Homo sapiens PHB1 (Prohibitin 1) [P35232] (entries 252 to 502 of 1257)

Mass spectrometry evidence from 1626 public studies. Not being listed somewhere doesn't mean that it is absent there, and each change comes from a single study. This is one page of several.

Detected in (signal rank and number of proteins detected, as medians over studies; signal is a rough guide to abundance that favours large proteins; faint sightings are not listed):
* naive T cells  #200 of 5400 (1 study)
* MM6 cells  #210 of 5900 (1 study)
* gingival fibroblasts (Homo sapiens with Human alphaherpesvirus 1)  #190 of 5200 (1 study)
* A1847 cells  #180 of 4400 (1 study)
* Huh-7 Lunet cells  #140 of 2700 (1 study)
* HCT-15 cells  #210 of 5900 (2 studies, 130 to 290)
* blood outgrowth endothelial cells  #250 of 8300 (1 study)
* CD34+ hematopoietic stem/progenitor cells  #230 of 7000 (1 study)
* PeTa cells  #160 of 3700 (1 study)
* DAOY cells  #210 of 5900 (2 studies, 190 to 230)
* BT40 cells  #180 of 4600 (1 study)
* OECM-1 cells  #220 of 6700 (1 study)
* HL-60 cells  #190 of 4600 (6 studies, 45 to 510)
* DLD-1 cells  #170 of 3800 (9 studies, middle half 130 to 220)
* iPSC-derived skeletal muscle cells  #94 of 1200 (1 study)
* LP-1 cells  #250 of 8100 (1 study)
* Kasumi-1 cells  #200 of 5200 (2 studies, 92 to 310)
* CD8+ CAR-T cells  #220 of 6400 (1 study)
* bone marrow mesenchymal stem cells  #180 of 4000 (3 studies, 150 to 280)
* MOLM-13 cells  #190 of 4800 (4 studies, 130 to 340)
* SK-MEL-28 cells  #230 of 7000 (2 studies, 190 to 280)
* cardiac endothelial cells  #260 of 8400 (1 study)
* SK-N-BE(2)-C cells  #190 of 4700 (1 study)
* A549 cells (Homo sapiens with Influenza B virus)  #200 of 5300 (1 study)
* SW1710 cells  #140 of 2500 (1 study)
* induced regulatory T cells  #170 of 3500 (1 study)
* HCC827 cells  #190 of 4500 (2 studies, 100 to 280)
* 786-O cells  #110 of 1600 (3 studies, 98 to 240)
* perirhinal cortex  #200 of 4900 (1 study)
* H460 cells  #200 of 4800 (2 studies, 140 to 250)
* NUGC cells  #140 of 2200 (1 study)
* hepatocyte spheroids  #160 of 3200 (3 studies, 25 to 250)
* lung endothelial cells  #260 of 8500 (1 study)
* cardiac organoids  #210 of 5200 (2 studies, 200 to 210)
* iPSC-derived dopaminergic neurons  #270 of 8800 (1 study)
* LUHMES cells  #200 of 4700 (2 studies, 180 to 220)
* HAP1 cells  #240 of 7000 (12 studies, middle half 170 to 330)
* lung adenocarcinoma cells  #220 of 5600 (3 studies, 79 to 510)
* kidney endothelial cells  #270 of 8500 (1 study)
* dentate gyrus  #200 of 4900 (1 study)
* MNT-1 cells  #220 of 5800 (2 studies, 110 to 340)
* gastric tumor tissue immune cells  #120 of 1600 (1 study)
* UM-UC-3 cells  #190 of 4100 (2 studies, 160 to 220)
* pheochromocytoma cells  #180 of 3600 (1 study)
* intestinal organoid monolayers (Homo sapiens with microbial community)  #230 of 6300 (1 study)
* liver  #200 of 4700 (21 studies, middle half 150 to 300)
* EGI-1 cells  #220 of 5800 (1 study)
* cerebral organoids  #210 of 5100 (8 studies, middle half 160 to 300)
* CD34+ bone marrow cells  #190 of 4100 (1 study)
* PNT1A cells  #220 of 5300 (1 study)
* iPSC-derived neurons  #250 of 6800 (6 studies, 130 to 550)
* colon organoids  #170 of 3300 (3 studies, 100 to 180)
* low-grade serous ovarian cancer cells  #180 of 3400 (1 study)
* lentoid bodies  #280 of 8700 (1 study)
* BEAS-2B cells  #150 of 2500 (3 studies, 130 to 230)
* iPSC-derived cardiomyocyte differentiation culture  #200 of 4400 (1 study)
* UPMM2 cells  #160 of 3000 (1 study)
* BT-20 cells  #240 of 6000 (2 studies, 120 to 350)
* activated CD4+ T cells  #180 of 3400 (1 study)
* WaGa cells (Homo sapiens with Merkel cell polyomavirus)  #200 of 4200 (1 study)
* HMy2.C1R cells  #270 of 7700 (1 study)
* acute myeloid leukemia cells  #200 of 4300 (1 study)
* C1R cells  #140 of 2200 (1 study)
* adrenal medulla  #150 of 2400 (1 study)
* MUTZ-3 cells  #200 of 4200 (1 study)
* OCI-AML2 cells  #220 of 5200 (2 studies, 210 to 230)
* KM12L4a cells  #230 of 5600 (1 study)
* pancreatic tumor epithelium  #170 of 3200 (1 study)
* bronchial epithelial cells  #190 of 3700 (3 studies, 160 to 490)
* pericytes (Homo sapiens with Human immunodeficiency virus 1 with Severe acute respiratory syndrome coronavirus 2)  #250 of 6500 (1 study)
* HFF-1 cells (Homo sapiens with Human betaherpesvirus 5)  #220 of 5100 (1 study)
* MCF10A cells  #180 of 3400 (11 studies, middle half 120 to 240)
* lung tumor  #210 of 4700 (5 studies, 150 to 280)
* differentiated neurons  #180 of 3200 (1 study)
* astrocytes  #200 of 4000 (3 studies, 190 to 210)
* ACHN cells  #180 of 3400 (1 study)
* cardiac microtissue  #180 of 3300 (1 study)
* ovarian carcinoma  #210 of 4400 (1 study)
* DU145 cells  #240 of 6200 (2 studies, 180 to 310)
* H9 embryonic stem cells  #210 of 4600 (1 study)
* monocytes (Homo sapiens with Zika virus)  #170 of 2800 (1 study)
* left atrium  #230 of 5300 (1 study)
* liver metastasis  #260 of 7000 (1 study)
* H1688 cells  #150 of 2200 (1 study)
* AMO-1 cells  #200 of 3900 (2 studies, 120 to 270)
* DKFZ-BT66 cells  #240 of 5700 (1 study)
* WM239A cells  #270 of 7200 (1 study)
* interventricular septum  #230 of 5400 (1 study)
* KURAMOCHI cells  #220 of 5100 (1 study)
* NCI-H1650 cells  #180 of 3300 (1 study)
* stem cell-derived islets  #220 of 4700 (1 study)
* iPSC-derived macrophages  #210 of 4500 (4 studies, 160 to 390)
* NB4 cells  #220 of 4900 (2 studies, 170 to 280)
* peripheral blood AML blasts  #240 of 5500 (1 study)
* skin-derived mast cells  #200 of 4100 (1 study)
* RPE1 cells  #170 of 3000 (6 studies, 100 to 560)
* HepAD38 cells  #210 of 4400 (1 study)
* MSTO-211H spheroids  #61 of 360 (1 study)
* HUVEC  #250 of 6000 (7 studies, 200 to 360)
* pericytes (Homo sapiens with Severe acute respiratory syndrome coronavirus 2)  #260 of 6500 (1 study)
* macrophages  #200 of 3600 (2 studies, 120 to 270)
* fibroblasts  #250 of 5700 (6 studies, 130 to 1200)
* prefrontal cortex  #230 of 5000 (2 studies, 190 to 260)
* iPSC-derived microglia  #220 of 4800 (4 studies, 180 to 290)
* Capan-2 cells  #160 of 2400 (3 studies, 140 to 210)
* Calu-3 cells (Homo sapiens with Severe acute respiratory syndrome coronavirus 2)  #280 of 7400 (4 studies, 240 to 830)
* BeWo b30 cells  #210 of 4000 (1 study)
* dermal microvascular endothelial cells  #270 of 6700 (2 studies, 100 to 430)
* glioblastoma  #190 of 3200 (7 studies, 82 to 400)
* cancer-associated fibroblasts  #270 of 6700 (2 studies, 210 to 320)
* myocardium  #180 of 2800 (1 study)
* placental villi  #190 of 3200 (1 study)
* CD8+ T cells  #160 of 2400 (4 studies, 130 to 200)
* HPNE cells  #230 of 4900 (1 study)
* placental villi (Homo sapiens with Zika virus)  #190 of 3200 (1 study)
* vertebra  #250 of 5700 (1 study)
* glioma stem cells  #280 of 7000 (3 studies, 220 to 490)
* LNCaP-abl cells  #140 of 1900 (1 study)
* AC16 cells  #270 of 6500 (2 studies, 150 to 380)
* CD4+ T cells  #170 of 2700 (5 studies, 16 to 210)
* peripheral blood mononuclear cells  #260 of 5900 (5 studies, 34 to 370)
* trophectoderm stem cells  #180 of 3000 (1 study)
* B cells  #180 of 2900 (3 studies, 140 to 1000)
* imBMEP-A cells  #200 of 3500 (1 study)
* A549-ACE2 cells  #260 of 5700 (3 studies, 140 to 320)
* paraganglioma  #200 of 3500 (1 study)
* melanoma  #290 of 7300 (3 studies, 160 to 2200)
* OE33 cells  #230 of 4600 (2 studies, 99 to 360)
* 92-1 cells  #180 of 2900 (1 study)
* 1321N1 cells  #350 of 11000 (1 study)
* colon mucosa  #210 of 3700 (4 studies, 180 to 240)
* MCF7 cells  #220 of 4000 (38 studies, middle half 150 to 300)
* brain  #220 of 4300 (6 studies, 180 to 360)
* MV4-11 cells  #270 of 6300 (6 studies, 140 to 320)
* HFF-1 cells  #240 of 4700 (4 studies, 200 to 400)
* OCI-AML3 cells  #230 of 4300 (3 studies, 200 to 450)
* PL45 cells  #170 of 2500 (1 study)
* HCC1937 cells  #220 of 4100 (1 study)
* MOLT-4 cells  #260 of 5600 (2 studies, 230 to 290)
* skeletal muscle organoids  #110 of 920 (1 study)
* 293T cells  #260 of 5400 (2 studies, 170 to 340)
* honeycomb cyst airway  #210 of 3500 (1 study)
* adipose-derived stem cells  #200 of 3100 (1 study)
* naive B cells  #150 of 1800 (1 study)
* amygdala  #150 of 1700 (1 study)
* microglia  #300 of 7200 (1 study)
* 2-cell embryo  #280 of 6100 (1 study)
* T cells  #220 of 3700 (7 studies, 63 to 860)
* kidney  #190 of 2700 (10 studies, middle half 150 to 270)
* blastocyst  #270 of 5800 (1 study)
* duodenum  #130 of 1300 (2 studies, 130 to 140)
* Mono-Mac-6 cells  #280 of 6000 (1 study)
* SK-MEL-147 cells  #320 of 8000 (1 study)
* heart left ventricle  #200 of 3100 (5 studies, 120 to 320)
* substantia nigra  #210 of 3200 (4 studies, 98 to 280)
* iPSC-derived neuronal cells  #320 of 7600 (1 study)
* breast tumor  #210 of 3200 (9 studies, middle half 160 to 230)
* colon cancer cells  #290 of 6100 (1 study)
* MKN cells  #170 of 2200 (1 study)
* BLM cells  #320 of 7700 (1 study)
* HFE cells  #150 of 1700 (1 study)
* alveolar type 2 epithelial cells  #190 of 2600 (1 study)
* breast lobules  #110 of 900 (1 study)
* glioblastoma stem cells  #200 of 2900 (2 studies, 97 to 310)
* induced hepatocytes  #280 of 5900 (1 study)
* peripheral blood leukocytes  #240 of 4100 (1 study)
* distal colon  #150 of 1600 (1 study)
* cerebral cortex  #260 of 4600 (6 studies, 180 to 860)
* SUIT-2 cells  #180 of 2300 (2 studies, 140 to 220)
* colorectal tumor  #240 of 4000 (5 studies, 150 to 620)
* OMM2.5 cells  #220 of 3400 (1 study)
* proximal colon  #150 of 1600 (1 study)
* terminal ileum  #150 of 1500 (1 study)
* cancer cell lines  #320 of 6900 (2 studies, 74 to 560)
* high-grade glioma  #220 of 3500 (2 studies, 200 to 250)
* RT-112 cells  #190 of 2600 (2 studies, 140 to 250)
* SKOV3-IP1 cells  #300 of 6300 (1 study)
* AGS cells  #280 of 5300 (3 studies, 160 to 350)
* U-937 cells  #270 of 4900 (7 studies, 180 to 580)
* HPDE cells  #190 of 2500 (1 study)
* A549-ACE2 cells (Homo sapiens with Severe acute respiratory syndrome coronavirus 2)  #290 of 5700 (3 studies, 140 to 320)
* HPAC cells  #190 of 2400 (3 studies, 120 to 230)
* Panc-1 cells  #290 of 5600 (8 studies, middle half 250 to 380)
* neural stem cell spheroids  #200 of 2600 (1 study)
* right atrium  #280 of 5200 (2 studies, 220 to 340)
* H1944 cells  #200 of 2700 (1 study)
* alveoli  #140 of 1400 (1 study)
* BPH1 cells  #150 of 1600 (1 study)
* colon  #260 of 4300 (9 studies, middle half 160 to 420)
* SW48 cells  #230 of 3400 (1 study)
* NCI-H838 cells  #220 of 3100 (1 study)
* adipose tissue mast cells  #210 of 3000 (1 study)
* MDA-MB-231 cells  #250 of 4200 (39 studies, middle half 180 to 360)
* SK-N-SH cells (Homo sapiens with Severe acute respiratory syndrome coronavirus 2)  #270 of 4600 (1 study)
* OVCAR-8 cells  #310 of 6000 (3 studies, 130 to 850)
* RCC4 cells  #310 of 6300 (1 study)
* UMRC-2 cells  #190 of 2400 (1 study)
* Caco-2 cells (Homo sapiens with Severe acute respiratory syndrome coronavirus 2)  #280 of 5100 (4 studies, 67 to 450)
* CD8+ T cell clones  #210 of 2800 (1 study)
* N/TERT keratinocytes  #270 of 4700 (1 study)
* heart  #190 of 2400 (6 studies, 83 to 210)
* melanoma tumor  #210 of 2700 (1 study)
* Huh7 cells (Homo sapiens with SARS coronavirus)  #320 of 6500 (1 study)
* H1792 cells  #220 of 2900 (1 study)
* lymphoblastoid cells  #240 of 3600 (2 studies, 180 to 310)
* stem cell-derived cardiomyocyte aggregates  #250 of 4000 (1 study)
* epithelial cells  #220 of 2900 (1 study)
* conventional CD4+ T cells  #220 of 3000 (1 study)
* craniopharyngioma  #240 of 3600 (1 study)
* DKFZ-BT40 cells  #310 of 5600 (1 study)
* HUVEC-CS cells  #310 of 5900 (1 study)
* germinal vesicle oocytes  #320 of 6000 (1 study)
* BxPC-3 cells  #240 of 3300 (3 studies, 230 to 240)
* Burkitt lymphoma tumor  #290 of 4900 (1 study)
* parietal cortex  #250 of 3700 (1 study)
* D283 Med cells  #400 of 9600 (1 study)
* skin dermal-epidermal junction  #120 of 920 (1 study)
* 293T cells (Homo sapiens with Severe acute respiratory syndrome coronavirus 2)  #360 of 7600 (1 study)
* tumor-associated macrophages  #280 of 4700 (2 studies, 210 to 350)
* HT-1080 cells  #290 of 5000 (5 studies, 120 to 330)
* Caki-1 cells  #200 of 2200 (3 studies, 79 to 210)
* nasal epithelium ALI culture (Homo sapiens with Severe acute respiratory syndrome coronavirus 2)  #270 of 4300 (1 study)
* A673 cells  #320 of 5900 (2 studies, 310 to 330)
* Huh7 cells (Homo sapiens with Dengue virus)  #180 of 1800 (1 study)
* pancreatic islets  #280 of 4700 (3 studies, 260 to 1200)
* MEL202 R625G-DEG cells  #370 of 7900 (1 study)
* Huh7 cells (Homo sapiens with Poliovirus)  #180 of 1800 (1 study)
* valve interstitial cells  #360 of 7600 (1 study)
* keratinocytes  #270 of 4100 (6 studies, 96 to 360)
* limbal epithelial stem cells  #270 of 4100 (1 study)
* epidermal keratinocytes  #230 of 2900 (3 studies, 65 to 240)
* pancreas  #250 of 3600 (6 studies, 100 to 920)
* MO3.13 cells  #180 of 1800 (4 studies, 160 to 180)
* naive pluripotent stem cells  #280 of 4300 (1 study)
* KMS-34 cells  #290 of 4700 (1 study)
* kidney cortex  #290 of 4600 (2 studies, 180 to 400)
* MDA-MB-415 cells  #270 of 4000 (1 study)
* A549-hACE2 cells  #350 of 6700 (1 study)
* C-28/I2 cells  #260 of 3800 (1 study)
* CD3+ T cells  #240 of 3100 (1 study)
* prostate tumor xenograft  #170 of 1500 (1 study)
* PC-3 cells  #330 of 5800 (10 studies, middle half 230 to 350)
* SK-MEL-239 cells  #300 of 4700 (1 study)
* skin mast cells  #240 of 2900 (1 study)
* intracellular in epithelial cells (Pseudomonas aeruginosa with Homo sapiens)  #280 of 4200 (1 study)
* MDA-MB-436 cells  #180 of 1600 (1 study)
* OE19 cells  #250 of 3200 (1 study)
* liver spheroids  #270 of 3700 (2 studies, 130 to 410)
* pericytes  #360 of 6500 (1 study)
* RMG-1 cells  #220 of 2500 (1 study)
* fibroblasts (Homo sapiens with human cytomegalovirus)  #360 of 6600 (1 study)